## TG 58:9_22:6

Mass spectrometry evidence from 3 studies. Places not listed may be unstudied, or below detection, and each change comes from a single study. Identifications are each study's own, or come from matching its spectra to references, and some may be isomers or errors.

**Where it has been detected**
blood plasma (Homo sapiens): 1 study
umbilical cord blood plasma (Homo sapiens): 1 study
entorhinal cortex (Mus musculus): 1 study
primary visual cortex (Mus musculus): 1 study